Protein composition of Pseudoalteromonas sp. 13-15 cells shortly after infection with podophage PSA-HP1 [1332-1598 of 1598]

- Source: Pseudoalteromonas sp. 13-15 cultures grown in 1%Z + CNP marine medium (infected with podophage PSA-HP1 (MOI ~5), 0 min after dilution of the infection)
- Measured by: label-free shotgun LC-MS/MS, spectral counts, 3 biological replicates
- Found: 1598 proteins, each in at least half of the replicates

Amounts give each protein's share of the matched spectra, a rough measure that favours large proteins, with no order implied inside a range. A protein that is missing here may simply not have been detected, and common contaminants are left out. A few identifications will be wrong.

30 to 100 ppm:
- ATS72_00165 (flagellar hook-associated protein FlgK)
- ATS72_00200 (flagellar protein FliS)
- ATS72_00250 (alcohol dehydrogenase)
- ATS72_00270 (flagellin)
- ATS72_00325 (flagellar hook-length control protein FliK)
- ATS72_00375 (flagellar biosynthesis protein FlhF)
- ATS72_00390 (response regulator)
- ATS72_00415 (chemotaxis protein)
- ATS72_00490 (bifunctional riboflavin kinase/FMN adenylyltransferase)
- ATS72_00650 (translation initiation factor)
- ATS72_00655 (anti-anti-sigma factor)
- ATS72_00660 (fused response regulator/phosphatase)
- ATS72_00675 (tyrosine transporter TyrP)
- ATS72_00705 (hypothetical protein)
- ATS72_00720 (bifunctional tRNA (5-methylaminomethyl-2-thiouridine)(34)-methyltransferase MnmD/FAD-dependent 5-carboxymethylaminomethyl-2-thiouridine(34) oxidoreductase MnmC)
- ATS72_00780 (AAA family ATPase)
- ATS72_00810 (GGDEF domain-containing protein)
- ATS72_00935 (ribosome maturation factor RimP)
- ATS72_00955 (tRNA pseudouridine(55) synthase)
- ATS72_00980 (monovalent cation/H+ antiporter subunit A)
- ATS72_00995 (Na+/H+ antiporter subunit E)
- ATS72_01065 (ribosome silencing factor RsfS)
- ATS72_01125 (hypothetical protein)
- ATS72_01150 (nucleoside triphosphate hydrolase)
- ATS72_01280 (hypothetical protein)
- ATS72_01285 (3-deoxy-8-phosphooctulonate synthase)
- ATS72_01505 (MFS transporter)
- ATS72_01570 (RNA polymerase subunit sigma-70)
- ATS72_01655 (hypothetical protein)
- ATS72_01695 (copper resistance protein CopA)
- ATS72_01715 (hypothetical protein)
- ATS72_01755 (RND transporter)
- ATS72_01795 (electron transport complex subunit RsxE)
- ATS72_01955 (hypothetical protein)
- ATS72_01985 (AI-2E family transporter)
- ATS72_02340 (monothiol glutaredoxin, Grx4 family)
- ATS72_02355 (cell division protein FtsX)
- ATS72_02360 (ABC transporter ATP-binding protein)
- ATS72_02365 (ABC transporter ATP-binding protein)
- ATS72_02370 (efflux transporter periplasmic adaptor subunit)
- ATS72_02385 (GGDEF domain-containing protein)
- ATS72_02535 (hypothetical protein)
- ATS72_02580 (GntR family transcriptional regulator)
- ATS72_02835 (hybrid sensor histidine kinase/response regulator)
- ATS72_02860 (MFS transporter)
- ATS72_03020 (recombination factor protein RarA)
- ATS72_03130 (DUF4826 domain-containing protein)
- ATS72_03410 (transcriptional repressor)
- ATS72_03420 (LexA regulated protein)
- ATS72_03530 (electron transfer flavoprotein subunit alpha)
- ATS72_03775 (SIMPL domain-containing protein)
- ATS72_03805 (DNA-binding transcriptional regulator)
- ATS72_03850 (transglutaminase)
- ATS72_03915 (serine/threonine protein kinase)
- ATS72_03990 (acyl-CoA dehydrogenase)
- ATS72_04000 (acetyl-CoA acetyltransferase)
- ATS72_04090 (efflux transporter periplasmic adaptor subunit)
- ATS72_04350 (S-(hydroxymethyl)glutathione dehydrogenase/class III alcohol dehydrogenase)
- ATS72_04395 (ribosomal-protein-alanine acetyltransferase)
- ATS72_04455 (transcriptional regulator)
- ATS72_04510 (MFS transporter)
- ATS72_04520 (alpha-amlyase)
- ATS72_04620 (acetate kinase)
- ATS72_04705 (Fe-S-binding ATPase)
- ATS72_04735 (quinone oxidoreductase)
- ATS72_04790 (threonylcarbamoyl-AMP synthase)
- ATS72_05245 (metal-dependent hydrolase)
- ATS72_05255 (DNA polymerase III subunit delta')
- ATS72_05355 (LysR family transcriptional regulator)
- ATS72_05385 (hypothetical protein)
- ATS72_05490 (transcriptional regulator FNR)
- ATS72_05585 (quinolinate synthetase)
- ATS72_05630 (tol-pal system protein YbgF)
- ATS72_05645 (protein TolA)
- ATS72_05725 (Fis family transcriptional regulator)
- ATS72_05820 (sodium:alanine symporter family protein)
- ATS72_06085 (DNA polymerase III subunit epsilon)
- ATS72_06100 (hydroxyacylglutathione hydrolase)
- ATS72_06175 (outer membrane protein assembly factor)
- ATS72_06195 (SAM-dependent methyltransferase)
- ATS72_06205 (DNA polymerase II)
- ATS72_06410 (DNA polymerase III subunit alpha)
- ATS72_06460 (beta-hydroxyacyl-ACP dehydratase)
- ATS72_06465 (UDP-3-O-(3-hydroxymyristoyl)glucosamine N-acyltransferase)
- ATS72_06595 (antimicrobial peptide ABC transporter permease SapC)
- ATS72_06600 (ABC transporter ATP-binding protein)
- ATS72_06765 (phosphate ABC transporter substrate-binding protein)
- ATS72_06825 (hypothetical protein)
- ATS72_06840 (DNA-binding response regulator)
- ATS72_06945 (SsrA-binding protein)
- ATS72_07405 (hypothetical protein)
- ATS72_07455 (twin-arginine translocation pathway signal protein)
- ATS72_07485 (5-methyltetrahydrofolate--homocysteine methyltransferase)
- ATS72_07490 (homoserine O-succinyltransferase)
- ATS72_07540 (NADH:ubiquinone reductase (Na(+)-transporting) subunit E)
- ATS72_07545 (NADH:ubiquinone reductase (Na(+)-transporting) subunit D)
- ATS72_07645 (ammonium transporter)
- ATS72_07900 (glycerol-3-phosphate acyltransferase)
- ATS72_07925 (LysR family transcriptional regulator)
- ATS72_07950 (rhomboid family intramembrane serine protease GlpG)
- ATS72_07960 (L-threonine 3-dehydrogenase)
- ATS72_08425 (RDD family protein)
- ATS72_08470 (GGDEF domain-containing protein)
- ATS72_08505 (alanine racemase)
- ATS72_08515 (hypothetical protein)
- ATS72_08595 (RND transporter)
- ATS72_08800 (hypothetical protein)
- ATS72_08805 (sodium:proton antiporter)
- ATS72_08950 (LysR family transcriptional regulator)
- ATS72_09055 (ADP-ribose diphosphatase)
- ATS72_09090 (16S rRNA (uracil(1498)-N(3))-methyltransferase)
- ATS72_09130 (YggT family protein)
- ATS72_09300 (DNA-formamidopyrimidine glycosylase)
- ATS72_09345 (bifunctional 4'-phosphopantothenoylcysteine decarboxylase/phosphopantothenoylcysteine synthetase)
- ATS72_09355 (acylaminoacyl-peptidase)
- ATS72_09415 (iron ABC transporter substrate-binding protein)
- ATS72_09520 (tRNA (uridine(34)/cytosine(34)/5- carboxymethylaminomethyluridine(34)-2'-O)- methyltransferase TrmL)
- ATS72_09550 (protease)
- ATS72_09605 (glutamyl-tRNA amidotransferase)
- ATS72_09710 (porin)
- ATS72_09775 (tRNA preQ1(34) S-adenosylmethionine ribosyltransferase-isomerase QueA)
- ATS72_09870 (diguanylate phosphodiesterase)
- ATS72_10035 (DNA mismatch repair protein MutL)
- ATS72_10200 (SLC13 family permease)
- ATS72_10420 (hypothetical protein)
- ATS72_10450 (phospholipase)
- ATS72_10505 (DUF4124 domain-containing protein)
- ATS72_10510 (two-component sensor histidine kinase)
- ATS72_10690 (hemolysin)
- ATS72_10695 (S9 family peptidase)
- ATS72_10835 (peptidase M28 family protein)
- ATS72_10875 (adenosine deaminase)
- ATS72_11010 (ribosomal protein S12 methylthiotransferase)
- ATS72_11085 (hypothetical protein)
- ATS72_11145 (stress protein)
- ATS72_11160 (MarR family transcriptional regulator)
- ATS72_11330 (RNA helicase)
- ATS72_11420 (ATP synthase subunit C)
- ATS72_11465 (tRNA uridine-5-carboxymethylaminomethyl(34) synthesis GTPase MnmE)
- ATS72_11495 (DNA polymerase III subunit beta)
- ATS72_11590 (16S rRNA (cytosine(967)-C(5))-methyltransferase)
- ATS72_11950 (ubiquinone carrier protein)
- ATS72_11990 (hybrid sensor histidine kinase/response regulator)
- ATS72_12010 (aminopeptidase)
- ATS72_12015 (UDP-N-acetylenolpyruvoylglucosamine reductase)
- ATS72_12135 (3-isopropylmalate dehydrogenase)
- ATS72_12150 (hypothetical protein)
- ATS72_12275 (response regulator)
- ATS72_12295 (chemotaxis protein CheR)
- ATS72_12305 (chemotaxis response regulator protein-glutamate methylesterase)
- ATS72_12395 (hypothetical protein)
- ATS72_12495 (acriflavine resistance protein B)
- ATS72_12720 (type II secretion system protein GspH)
- ATS72_12795 (tRNA (uracil(54)-C(5))-methyltransferase)
- ATS72_12800 (hypothetical protein)
- ATS72_12940 (TraB/GumN family protein)
- ATS72_12945 (acetolactate synthase 2 catalytic subunit)
- ATS72_13235 (DNA adenine methylase)
- ATS72_13300 (EAL domain-containing protein)
- ATS72_13355 (metalloprotease TldD)
- ATS72_13455 (hypothetical protein)
- ATS72_13585 (phosphotyrosine protein phosphatase)
- ATS72_13715 (CDP-glycerol--poly(glycerophosphate) glycerophosphotransferase)
- ATS72_13810 (heat-shock protein)
- ATS72_13895 (tRNA dihydrouridine(20/20a) synthase DusA)
- ATS72_13930 (TIGR03899 family protein)
- ATS72_13935 (hypothetical protein)
- ATS72_13940 (diguanylate phosphodiesterase)
- ATS72_13975 (RNA polymerase sigma-54 factor)
- ATS72_14185 (cell division protein FtsL)
- ATS72_14235 (cell division protein)
- ATS72_14270 (hypothetical protein)
- ATS72_14275 (hypothetical protein)
- ATS72_14320 (response regulator)
- ATS72_14480 (Xaa-Pro dipeptidase)
- ATS72_14550 (LysR family transcriptional regulator)
- ATS72_14590 (hypothetical protein)
- ATS72_14670 (diguanylate cyclase)
- ATS72_14715 (hypothetical protein)
- ATS72_14725 (hypothetical protein)
- ATS72_14795 (pantoate--beta-alanine ligase)
- ATS72_14955 (proteobacterial dedicated sortase system histidine kinase)
- ATS72_15045 (hypothetical protein)
- ATS72_15065 (exodeoxyribonuclease VII large subunit)
- ATS72_15120 (smp protein)
- ATS72_15245 (protein-L-isoaspartate O-methyltransferase)
- ATS72_15345 (protein PelD)
- ATS72_15375 (transcriptional regulator)
- ATS72_15475
- ATS72_15535 (RNA pyrophosphohydrolase)
- ATS72_15595 (hypothetical protein)
- ATS72_15785 (betaine-aldehyde dehydrogenase)
- ATS72_15825 (aspartate aminotransferase family protein)
- ATS72_15880 (histidine kinase)
- ATS72_15980 (RNA polymerase subunit sigma)
- ATS72_16065 (hypothetical protein)
- ATS72_16115 (glycosyl transferase family 25)
- ATS72_16135 (imidazole glycerol phosphate synthase subunit HisF)
- ATS72_16155 (histidinol-phosphate transaminase)
- ATS72_16240 (lytic transglycosylase)
- ATS72_16280 (glucose/galactose MFS transporter)
- ATS72_16350 (cation transporter)
- ATS72_16455 (hypothetical protein)
- ATS72_16775 (hypothetical protein)
- ATS72_17230 (cupric reductase)
- ATS72_17580 (hypothetical protein)
- ATS72_17810 (TetR family transcriptional regulator)
- ATS72_17890 (MFS transporter)
- ATS72_18005 (hypothetical protein)
- ATS72_18045 (sensor histidine kinase)
- ATS72_18110 (oxidoreductase)
- ATS72_18405 (MBL fold metallo-hydrolase)
- ATS72_18475 (sulfotransferase family protein)
- ATS72_18520 (ATP-binding protein)
- ATS72_18540 (energy transducer TonB)
- ATS72_18545 (disulfide bond formation protein DsbA)
- ATS72_18640 (hypothetical protein)
- gi|105815 (cytokeratin 8 (version 2) - human (pir)
- HP1_6frm_31391:31627_rev

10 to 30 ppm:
- ATS72_00735 (N-acetyltransferase)
- ATS72_02240 (tRNA dihydrouridine(16) synthase DusC)
- ATS72_02470 (hypothetical protein)
- ATS72_04980 (MFS transporter)
- ATS72_05310 (septum formation protein Maf)
- ATS72_05640 (Tol-Pal system beta propeller repeat protein TolB)
- ATS72_05710 (peptidase)
- ATS72_05880 (DNA-binding response regulator)
- ATS72_06015 (phosphoribosylglycinamide formyltransferase)
- ATS72_06020 (hypothetical protein)
- ATS72_06385 (potassium transporter)
- ATS72_07095 (thioesterase)
- ATS72_07425 (sensor histidine kinase)
- ATS72_07430 (hypothetical protein)
- ATS72_07445 (ATP-dependent helicase HrpB)
- ATS72_07650 (transcriptional regulator)
- ATS72_08005 (phosphoheptose isomerase)
- ATS72_08010 (3-deoxy-D-manno-octulosonic acid transferase)
- ATS72_08080 (co-chaperone YbbN)
- ATS72_08090 (DNA topoisomerase III)
- ATS72_08140 (N utilization substance protein B)
- ATS72_08640 (A/G-specific adenine glycosylase)
- ATS72_09215 (hypothetical protein)
- ATS72_09630 (Fis family transcriptional regulator)
- ATS72_09970 (signal peptide prediction)
- ATS72_10260 (S-adenosylmethionine decarboxylase)
- ATS72_11030 (dihydromonapterin reductase)
- ATS72_11205 (ABC transporter permease)
- ATS72_11595 (methionyl-tRNA formyltransferase)
- ATS72_12520 (Bor family protein)
- ATS72_13250 (ribulose-phosphate 3-epimerase)
- ATS72_13290 (MFS transporter)
- ATS72_13385 (tRNA (cytosine(32)/uridine(32)-2'-O)-methyltransferase TrmJ)
- ATS72_13575 (transcriptional activator RfaH)
- ATS72_13785 (EF-P beta-lysylation protein EpmB)
- ATS72_14535 (hypothetical protein)
- ATS72_14760 (erythrose-4-phosphate dehydrogenase)
- ATS72_14905 (multifunctional CCA tRNA nucleotidyl transferase/2'3'-cyclic phosphodiesterase/2'nucleotidase/phosphatase)
- ATS72_15215 (hypothetical protein)
- ATS72_15355 (protein PelB)
- ATS72_15695 (LysR family transcriptional regulator)
- ATS72_16445 (sodium:alanine symporter family protein)
- ATS72_16450 (hypothetical protein)
- ATS72_16600 (haloacid dehalogenase, type II)
- ATS72_17750 (xanthine dehydrogenase molybdopterin binding subunit)
- ATS72_18575 (cytidine deaminase)
- ATS72_18595 (hypothetical protein)
- HP1_6frm_33664:33894_rev